# Proteins in whole adult female cabbage stem flea beetles (Psylliodes chrysocephala) five days after emergence, control dsRNA [1-231 of 1388]

The cabbage stem flea beetle is a pest of oilseed rape whose adults enter an obligatory summer dormancy (aestivation) a couple of weeks after emerging. Five-day-old females are in the pre-aestivation, actively feeding phase. These beetles were fed a control double-stranded RNA against GFP, which serves as the comparison for RNA interference against the microRNA-processing enzymes Dicer-1 and Drosha. Whole bodies were ground and their proteins were identified by label-free LC-MS/MS.

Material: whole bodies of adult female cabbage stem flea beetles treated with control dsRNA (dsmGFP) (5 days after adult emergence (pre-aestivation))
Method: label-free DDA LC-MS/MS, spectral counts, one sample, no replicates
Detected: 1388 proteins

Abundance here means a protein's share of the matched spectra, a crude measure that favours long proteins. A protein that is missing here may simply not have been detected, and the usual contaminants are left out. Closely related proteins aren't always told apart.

gene	protein id	name	share (%)
PSYICH_LOCUS1747	A0A9P0CBR1	Myosin heavy chain, muscle	1.9
PSYICH_LOCUS3168	A0A9P0CET2	Apolipophorin	1.7
PSYICH_LOCUS15116	A0A9P0DBQ1	Fatty acid synthase	0.9
PSYICH_LOCUS13344	A0A9P0D1M7	Titin	0.85
PSYICH_LOCUS1990	A0A9P0G364	Actin	0.74
PSYICH_LOCUS13448	A0A9P0GES1	Paramyosin	0.67
PSYICH_LOCUS14928	A0A9P0GMS7	Uncharacterized protein	0.65
PSYICH_LOCUS350	A0A9P0CJ11	Acetyl-CoA carboxylase	0.53
PSYICH_LOCUS4384	A0A9P0CR35	Uncharacterized protein	0.53
PSYICH_LOCUS4145	A0A9P0CNS8	arginine kinase	0.52
PSYICH_LOCUS6512	A0A9P0G8J2	Spectrin alpha chain	0.45
PSYICH_LOCUS8494	A0A9P0GFX6	Obscurin	0.44
PSYICH_LOCUS11609	A0A9P0CYZ9	Pyruvate carboxylase	0.42
PSYICH_LOCUS3022	A0A9P0CK62	ATP-citrate synthase	0.42
PSYICH_LOCUS10510	A0A9P0GE64	ATP synthase subunit beta	0.42
PSYICH_LOCUS5733	A0A9P0CRR4	Alpha-actinin, sarcomeric	0.37
PSYICH_LOCUS15424	A0A9P0DBF1	Calcium-transporting ATPase	0.37
PSYICH_LOCUS3221	A0A9P0G9W7	Fatty acid synthase	0.34
PSYICH_LOCUS4170	A0A9P0CKU5	Elongation factor 1-alpha	0.34
PSYICH_LOCUS15136	A0A9P0DC57	ATP synthase subunit alpha	0.33
PSYICH_LOCUS1702	A0A9P0CBI3	Uncharacterized protein	0.33
PSYICH_LOCUS1934	A0A9P0G891	Tubulin beta chain	0.31
PSYICH_LOCUS7220	A0A9P0CXX5	Tr-type G domain-containing protein	0.31
PSYICH_LOCUS1754	A0A9P0CJC7	Uncharacterized protein	0.31
PSYICH_LOCUS8490	A0A9P0CXL6	Tubulin alpha chain	0.3
PSYICH_LOCUS1264	A0A9P0CIG6	Spectrin beta chain	0.3
PSYICH_LOCUS665	A0A9P0CKB1	Uncharacterized protein	0.28
PSYICH_LOCUS817	A0A9P0CIF6	Alpha-1,4 glucan phosphorylase	0.28
PSYICH_LOCUS12988	A0A9P0GK47	Myosin light chain alkali	0.28
PSYICH_LOCUS9341	A0A9P0GF67	Protein disulfide-isomerase	0.28
PSYICH_LOCUS13547	A0A9P0D2X8	Basement membrane-specific heparan sulfate proteoglycan core protein	0.28
PSYICH_LOCUS8518	A0A9P0GG61	Uncharacterized protein	0.27
PSYICH_LOCUS15104	A0A9P0GLG2	C-1-tetrahydrofolate synthase, cytoplasmic	0.26
PSYICH_LOCUS6108	A0A9P0GD21	Heat shock protein 83	0.26
PSYICH_LOCUS3074	A0A9P0G9Y4	vesicle-fusing ATPase	0.26
PSYICH_LOCUS5793	A0A9P0CME0	Heat shock protein 60	0.26
PSYICH_LOCUS11920	A0A9P0GDL2	Clathrin heavy chain	0.25
PSYICH_LOCUS13360	A0A9P0GJV2	Tropomyosin	0.25
PSYICH_LOCUS13317	A0A9P0D3B4	Ig-like domain-containing protein	0.25
PSYICH_LOCUS14143	A0A9P0DD90	transketolase	0.25
PSYICH_LOCUS3557	A0A9P0CMD6	Troponin T	0.25
PSYICH_LOCUS2261	A0A9P0CKH4	Myosin heavy chain, non-muscle	0.24
PSYICH_LOCUS592	A0A9P0CH32	Vacuolar proton pump subunit B	0.23
PSYICH_LOCUS7864	A0A9P0CYG5	Staphylococcal nuclease domain-containing protein 1	0.23
PSYICH_LOCUS1589	A0A9P0G7R3	ADP/ATP translocase	0.23
PSYICH_LOCUS13789	A0A9P0GLQ4	Tropomyosin	0.23
PSYICH_LOCUS7878	A0A9P0CZ49	Endoplasmic reticulum chaperone BIP	0.23
PSYICH_LOCUS677	A0A9P0CED6	E1 ubiquitin-activating enzyme	0.23
PSYICH_LOCUS2304	A0A9P0CJJ4	Malic enzyme	0.22
PSYICH_LOCUS12029	A0A9P0GK15	Enolase	0.21
PSYICH_LOCUS15597	A0A9P0GMS2	Aconitate hydratase, mitochondrial	0.21
PSYICH_LOCUS3617	A0A9P0CJQ3	Calreticulin	0.21
PSYICH_LOCUS5210	A0A9P0CM69	Isocitrate dehydrogenase	0.21
PSYICH_LOCUS2143	A0A9P0CI49	Uncharacterized protein	0.21
PSYICH_LOCUS6960	A0A9P0CR96	glutamine--fructose-6-phosphate transaminase (isomerizing)	0.21
PSYICH_LOCUS14767	A0A9P0D530	EF-hand domain-containing protein	0.21
PSYICH_LOCUS5645	A0A9P0GCQ0	Glutamate synthase	0.21
PSYICH_LOCUS2493	A0A9P0CHA6	Uncharacterized protein	0.2
PSYICH_LOCUS1980	A0A9P0G516	Uncharacterized protein	0.2
PSYICH_LOCUS10938	A0A9P0GD64	Sodium/potassium-transporting ATPase subunit alpha	0.2
PSYICH_LOCUS11085	A0A9P0D3D0	Heat shock 70 kDa protein cognate 4	0.19
PSYICH_LOCUS12118	A0A9P0D8E9	Aminopeptidase	0.19
PSYICH_LOCUS8214	A0A9P0GF63	Pyruvate kinase	0.18
PSYICH_LOCUS12718	A0A9P0D983	KASH domain-containing protein	0.18
PSYICH_LOCUS2862	A0A9P0CNQ5	Tyrosinase copper-binding domain-containing protein	0.18
PSYICH_LOCUS9786	A0A9P0D1D7	Small ribosomal subunit protein RACK1	0.18
PSYICH_LOCUS14919	A0A9P0D8C6	GH18 domain-containing protein	0.18
PSYICH_LOCUS4411	A0A9P0CMP5	Very long-chain specific acyl-CoA dehydrogenase, mitochondrial	0.18
PSYICH_LOCUS12471	A0A9P0D1A4	Moesin/ezrin/radixin homolog 1	0.18
PSYICH_LOCUS12677	A0A9P0GJT3	1,4-alpha-glucan branching enzyme	0.18
PSYICH_LOCUS8535	A0A9P0GF57	Peroxisomal multifunctional enzyme type 2	0.18
PSYICH_LOCUS13145	A0A9P0GLY0	Eukaryotic initiation factor 4A	0.18
PSYICH_LOCUS4018	A0A9P0CMP8	Trifunctional enzyme subunit alpha, mitochondrial	0.18
PSYICH_LOCUS5996	A0A9P0CN97	Serpin domain-containing protein	0.18
PSYICH_LOCUS13950	A0A9P0D6S4	T-complex protein 1 subunit alpha	0.18
PSYICH_LOCUS8781	A0A9P0D0V9	NADH-ubiquinone oxidoreductase 75 kDa subunit, mitochondrial	0.17
PSYICH_LOCUS1405	A0A9P0G2T3	Mitochondrial enolase superfamily member 1	0.17
PSYICH_LOCUS13773	A0A9P0DBD9	Cytoplasmic aconitate hydratase	0.17
PSYICH_LOCUS2611	A0A9P0CCI7	Malic enzyme	0.17
PSYICH_LOCUS10838	A0A9P0D676	Elongation factor 1-gamma	0.17
PSYICH_LOCUS1701	A0A9P0CFK2	Bifunctional purine biosynthesis protein ATIC	0.17
PSYICH_LOCUS13550	A0A9P0D8A9	6-phosphogluconate dehydrogenase, decarboxylating	0.17
PSYICH_LOCUS13579	A0A9P0D302	Inter-alpha-trypsin inhibitor heavy chain H4-like	0.17
PSYICH_LOCUS3347	A0A9P0G9X2	Fructose-bisphosphate aldolase	0.16
PSYICH_LOCUS4166	A0A9P0CMB4	Protein disulfide-isomerase	0.16
PSYICH_LOCUS1455	A0A9P0G3Q7	T-complex protein 1 subunit beta	0.16
PSYICH_LOCUS1411	A0A9P0G6Y1	Cytochrome b-c1 complex subunit 2, mitochondrial	0.16
PSYICH_LOCUS4632	A0A9P0G871	Vitellogenin domain-containing protein	0.16
PSYICH_LOCUS5171	A0A9P0CLY5	Cytochrome P450	0.16
PSYICH_LOCUS3194	A0A9P0CK42	Lamin	0.16
PSYICH_LOCUS13718	A0A9P0D849	glutamate dehydrogenase	0.16
PSYICH_LOCUS11552	A0A9P0D3Q4	Glucose-6-phosphate isomerase	0.16
PSYICH_LOCUS8300	A0A9P0CSJ0	Mitochondrial-processing peptidase subunit beta	0.16
PSYICH_LOCUS2280	A0A9P0CKE7	Indole-3-acetaldehyde oxidase	0.16
PSYICH_LOCUS2330	A0A9P0CCJ7	Catalase	0.15
PSYICH_LOCUS8557	A0A9P0CYN4	Citrate synthase	0.15
PSYICH_LOCUS4462	A0A9P0GBA2	Filamin	0.15
PSYICH_LOCUS11006	A0A9P0GCZ4	Peroxidase	0.15
PSYICH_LOCUS4877	A0A9P0GBV2	Sarcosine dehydrogenase	0.15
PSYICH_LOCUS5853	A0A9P0GD85	NADP-dependent oxidoreductase domain-containing protein	0.15
PSYICH_LOCUS7078	A0A9P0GDA6	Malate dehydrogenase	0.15
PSYICH_LOCUS15409	A0A9P0D7X3	Myofilin	0.15
PSYICH_LOCUS8790	A0A9P0GFY0	Glucose-methanol-choline oxidoreductase N-terminal domain-containing protein	0.15
PSYICH_LOCUS4914	A0A9P0CRY6	Glycoside hydrolase family protein 48	0.15
PSYICH_LOCUS5974	A0A9P0CSX8	Serpin domain-containing protein	0.15
PSYICH_LOCUS5565	A0A9P0CRF0	Large ribosomal subunit protein uL4 C-terminal domain-containing protein	0.15
PSYICH_LOCUS3063	A0A9P0CKM2	PROP1-like PPR domain-containing protein	0.15
PSYICH_LOCUS9930	A0A9P0CXQ2	Uncharacterized protein	0.15
PSYICH_LOCUS3145	A0A9P0CH04	14-3-3 protein epsilon	0.15
PSYICH_LOCUS1423	A0A9P0G7L8	Heat shock 70 kDa protein cognate 5	0.15
PSYICH_LOCUS7310	A0A9P0GAJ8	Moesin/ezrin/radixin homolog 1	0.15
PSYICH_LOCUS8965	A0A9P0GFL0	Serpin domain-containing protein	0.14
PSYICH_LOCUS2983	A0A9P0CMK9	Uncharacterized protein	0.14
PSYICH_LOCUS11783	A0A9P0D9P9	Phosphoglycerate kinase	0.14
PSYICH_LOCUS15297	A0A9P0GIZ6	phosphoglucomutase (alpha-D-glucose-1,6-bisphosphate-dependent)	0.14
PSYICH_LOCUS6849	A0A9P0CTY8	Succinate dehydrogenase [ubiquinone] flavoprotein subunit, mitochondrial	0.14
PSYICH_LOCUS8619	A0A9P0GF12	Hydroxysteroid dehydrogenase-like protein 2	0.14
PSYICH_LOCUS3710	A0A9P0CPN2	Uncharacterized protein	0.14
PSYICH_LOCUS4758	A0A9P0CKA6	Phosphoribosylformylglycinamidine synthase	0.14
PSYICH_LOCUS6241	A0A9P0CUU5	Aminopeptidase	0.14
PSYICH_LOCUS13822	A0A9P0DBS1	Thioredoxin domain-containing protein	0.14
PSYICH_LOCUS7590	A0A9P0CQ77	LIM zinc-binding domain-containing protein	0.14
PSYICH_LOCUS5101	A0A9P0GAY5	Carboxylic ester hydrolase	0.14
PSYICH_LOCUS2233	A0A9P0G8B0	Troponin I	0.14
PSYICH_LOCUS14974	A0A9P0GH00	T-complex protein 1 subunit epsilon	0.14
PSYICH_LOCUS8172	A0A9P0CX92	Histone H4	0.14
PSYICH_LOCUS14918	A0A9P0D5I4	GH18 domain-containing protein	0.14
PSYICH_LOCUS2102	A0A9P0CI95	alpha-glucosidase	0.14
PSYICH_LOCUS7448	A0A9P0CUC1	Sorbitol dehydrogenase	0.14
PSYICH_LOCUS3870	A0A9P0CQT4	Saccharopine dehydrogenase (NAD(+), L-glutamate-forming)	0.14
PSYICH_LOCUS2641	A0A9P0CL36	UTP--glucose-1-phosphate uridylyltransferase	0.14
PSYICH_LOCUS14615	A0A9P0D959	Inter-alpha-trypsin inhibitor heavy chain H4-like	0.14
PSYICH_LOCUS7811	A0A9P0CSU4	N-acetylneuraminate lyase	0.14
PSYICH_LOCUS1090	A0A9P0G2U8	RRM domain-containing protein	0.13
PSYICH_LOCUS12069	A0A9P0GG49	Glycerol-3-phosphate dehydrogenase	0.13
PSYICH_LOCUS1766	A0A9P0CFZ7	Tubulin beta chain	0.13
PSYICH_LOCUS1579	A0A9P0CEA1	Uncharacterized protein	0.13
PSYICH_LOCUS7382	A0A9P0GE83	Uncharacterized protein	0.13
PSYICH_LOCUS6474	A0A9P0CQ12	Trifunctional purine biosynthetic protein adenosine-3	0.13
PSYICH_LOCUS7516	A0A9P0GA29	PurE domain-containing protein	0.13
PSYICH_LOCUS3804	A0A9P0CN51	Eukaryotic translation initiation factor 3 subunit A	0.13
PSYICH_LOCUS3744	A0A9P0CMD7	Heat shock protein 83	0.13
PSYICH_LOCUS13986	A0A9P0GKG8	Aldehyde dehydrogenase domain-containing protein	0.13
PSYICH_LOCUS1346	A0A9P0CJV0	Malate dehydrogenase, mitochondrial	0.13
PSYICH_LOCUS14308	A0A9P0D8L2	Proline dehydrogenase	0.13
PSYICH_LOCUS4085	A0A9P0CHY5	T-complex protein 1 subunit theta	0.13
PSYICH_LOCUS1634	A0A9P0CGC0	NADPH--cytochrome P450 reductase	0.13
PSYICH_LOCUS8488	A0A9P0CZ39	PDZ and LIM domain protein Zasp	0.12
PSYICH_LOCUS15667	A0A9P0DBH8	Coatomer subunit gamma	0.12
PSYICH_LOCUS8672	A0A9P0GFD5	Eukaryotic translation initiation factor 4 gamma 3	0.12
PSYICH_LOCUS8318	A0A9P0G9T0	phosphoserine transaminase	0.12
PSYICH_LOCUS1829	A0A9P0CFR6	Uncharacterized protein	0.12
PSYICH_LOCUS14431	A0A9P0D8T4	Piwi	0.12
PSYICH_LOCUS15619	A0A9P0DBL7	Dihydrolipoyllysine-residue succinyltransferase component of 2-oxoglutarate dehydrogenase complex, mitochondrial	0.12
PSYICH_LOCUS3225	A0A9P0G8R2	Vinculin	0.12
PSYICH_LOCUS11658	A0A9P0D704	Papilin	0.12
PSYICH_LOCUS12621	A0A9P0D070	Chaperonin	0.12
PSYICH_LOCUS1901	A0A9P0CFD9	Serine hydroxymethyltransferase	0.12
PSYICH_LOCUS8913	A0A9P0D042	Peptidyl-prolyl cis-trans isomerase	0.12
PSYICH_LOCUS74	A0A9P0CCV0	NodB homology domain-containing protein	0.12
PSYICH_LOCUS15693	A0A9P0GGQ2	Multifunctional fusion protein	0.12
PSYICH_LOCUS2365	A0A9P0CK82	Uncharacterized protein	0.12
PSYICH_LOCUS6316	A0A9P0CPD8	Adenosylhomocysteinase	0.12
PSYICH_LOCUS10951	A0A9P0GHT7	Neurochondrin-like protein	0.12
PSYICH_LOCUS9329	A0A9P0GCA1	Serpin domain-containing protein	0.12
PSYICH_LOCUS4465	A0A9P0CNQ4	Polyadenylate-binding protein	0.12
PSYICH_LOCUS5373	A0A9P0CRM2	Aspartate aminotransferase	0.12
PSYICH_LOCUS6820	A0A9P0GC37	Uncharacterized protein	0.12
PSYICH_LOCUS8750	A0A9P0GAD9	Annexin	0.12
PSYICH_LOCUS9328	A0A9P0CYT3	acetyl-CoA C-acetyltransferase	0.12
PSYICH_LOCUS4281	A0A9P0CR93	26S proteasome non-ATPase regulatory subunit 2	0.12
PSYICH_LOCUS4729	A0A9P0GAJ2	T-complex protein 1 subunit delta	0.12
PSYICH_LOCUS15622	A0A9P0GGT7	alanine transaminase	0.11
PSYICH_LOCUS10982	A0A9P0GCX0	Triosephosphate isomerase	0.11
PSYICH_LOCUS1691	A0A9P0CAQ4	Sterol carrier protein 2	0.11
PSYICH_LOCUS2257	A0A9P0CLU3	Cytosolic purine 5'-nucleotidase	0.11
PSYICH_LOCUS8704	A0A9P0GCU5	SHSP domain-containing protein	0.11
PSYICH_LOCUS1266	A0A9P0CCY1	NADP-dependent oxidoreductase domain-containing protein	0.11
PSYICH_LOCUS7591	A0A9P0CUG5	Calponin-homology (CH) domain-containing protein	0.11
PSYICH_LOCUS10492	A0A9P0CVK1	Phosphate carrier protein, mitochondrial	0.11
PSYICH_LOCUS14409	A0A9P0D8M1	V-type proton ATPase subunit C	0.11
PSYICH_LOCUS9199	A0A9P0CQW4	Glucose-methanol-choline oxidoreductase N-terminal domain-containing protein	0.11
PSYICH_LOCUS12057	A0A9P0D2A2	Small ribosomal subunit protein eS1	0.11
PSYICH_LOCUS14316	A0A9P0DD85	acetyl-CoA C-acyltransferase	0.11
PSYICH_LOCUS11686	A0A9P0D693	Glucosidase II subunit alpha	0.11
PSYICH_LOCUS5346	A0A9P0CQM4	ATP synthase subunit b	0.11
PSYICH_LOCUS6938	A0A9P0CPU5	Prohibitin	0.11
PSYICH_LOCUS5887	A0A9P0CTQ6	D-3-phosphoglycerate dehydrogenase	0.11
PSYICH_LOCUS7886	A0A9P0G9H5	Medium-chain specific acyl-CoA dehydrogenase, mitochondrial	0.11
PSYICH_LOCUS192	A0A9P0CHT5	Complex I-49kD	0.11
PSYICH_LOCUS5255	A0A9P0CQI2	Mitochondrial 3-ketoacyl-coa thiolase	0.11
PSYICH_LOCUS8297	A0A9P0CQE6	Ketoreductase domain-containing protein	0.1
PSYICH_LOCUS13449	A0A9P0GKW7	Carboxylic ester hydrolase	0.1
PSYICH_LOCUS14187	A0A9P0DCZ3	Glycoside hydrolase family protein 48	0.1
PSYICH_LOCUS9701	A0A9P0GF47	Four and a half LIM domains protein 2	0.1
PSYICH_LOCUS14417	A0A9P0D5D5	Dynein heavy chain, cytoplasmic	0.1
PSYICH_LOCUS10619	A0A9P0D3Q9	ATPase V1 complex subunit H C-terminal domain-containing protein	0.1
PSYICH_LOCUS14923	A0A9P0DFT0	Alanine--tRNA ligase	0.1
PSYICH_LOCUS5513	A0A9P0CLX2	60S acidic ribosomal protein P0	0.1
PSYICH_LOCUS6932	A0A9P0CVM0	ADF-H domain-containing protein	0.1
PSYICH_LOCUS14856	A0A9P0D632	Talin-2	0.1
PSYICH_LOCUS3362	A0A9P0G9M1	Myosin light chain kinase, smooth muscle	0.1
PSYICH_LOCUS2886	A0A9P0G820	Dihydrolipoyl dehydrogenase	0.1
PSYICH_LOCUS13423	A0A9P0D3T5	Aspartate aminotransferase	0.1
PSYICH_LOCUS8905	A0A9P0CX51	Glucose-methanol-choline oxidoreductase N-terminal domain-containing protein	0.1
PSYICH_LOCUS12569	A0A9P0D726	26S proteasome non-ATPase regulatory subunit 1	0.1
PSYICH_LOCUS7836	A0A9P0CUV8	cystathionine beta-synthase	0.098
PSYICH_LOCUS291	A0A9P0CI83	Pyruvate dehydrogenase E1 component subunit beta	0.098
PSYICH_LOCUS1846	A0A9P0G355	Tubulin beta chain	0.098
PSYICH_LOCUS6819	A0A9P0CQT7	Glyceraldehyde-3-phosphate dehydrogenase	0.098
PSYICH_LOCUS2975	A0A9P0CKX7	Uncharacterized protein	0.098
PSYICH_LOCUS14834	A0A9P0GFN5	Chitin-binding type-2 domain-containing protein	0.098
PSYICH_LOCUS11156	A0A9P0D6X1	40S ribosomal protein S12	0.098
PSYICH_LOCUS3492	A0A9P0G4L9	40S ribosomal protein S3	0.098
PSYICH_LOCUS2080	A0A9P0G709	Small ribosomal subunit protein uS5	0.098
PSYICH_LOCUS4205	A0A9P0CMN7	Electron transfer flavoprotein subunit alpha	0.098
PSYICH_LOCUS15436	A0A9P0DF42	Cytochrome P450	0.098
PSYICH_LOCUS2941	A0A9P0CM88	Transaldolase	0.098
PSYICH_LOCUS1625	A0A9P0G7E7	Obg-like ATPase 1	0.098
PSYICH_LOCUS4413	A0A9P0CRP6	T-complex protein 1 subunit eta	0.098
PSYICH_LOCUS10169	A0A9P0D389	3-hydroxyacyl-CoA dehydrogenase	0.098
PSYICH_LOCUS7835	A0A9P0G8F7	Large ribosomal subunit protein uL18	0.098
PSYICH_LOCUS1263	A0A9P0CBT7	Small ribosomal subunit protein uS7 domain-containing protein	0.098
PSYICH_LOCUS15437	A0A9P0D5U4	Protein phosphatase PP2A regulatory subunit A	0.098
PSYICH_LOCUS2317	A0A9P0CCU8	Peptidase A1 domain-containing protein	0.098
PSYICH_LOCUS7384	A0A9P0CVI2	Nucleoside diphosphate kinase	0.092
PSYICH_LOCUS5376	A0A9P0CQR2	Dolichyl-diphosphooligosaccharide--protein glycosyltransferase subunit 2	0.092
PSYICH_LOCUS4849	A0A9P0CPJ2	Oligomycin sensitivity conferral protein	0.092
PSYICH_LOCUS11013	A0A9P0D273	UDP-glucose 4-epimerase	0.092
PSYICH_LOCUS11014	A0A9P0GI26	NADH dehydrogenase [ubiquinone] 1 alpha subcomplex subunit 9, mitochondrial	0.092
PSYICH_LOCUS4680	A0A9P0CJ58	Achaete scute target 1	0.092

Muscle proteins are prominent, including myosin heavy chain (the top entry), paramyosin, titin, obscurin, arginine kinase and troponin T, reflecting the large share of flight and body-wall muscle in a whole insect. The values are shares of all counted spectra, not absolute amounts, and counting spectra also favours very large proteins such as titin. Enzymes of de novo fatty acid synthesis (fatty acid synthase, acetyl-CoA carboxylase, ATP-citrate synthase) and the lipid carrier apolipophorin also rank high, which fits fat-body lipid storage in feeding young adults.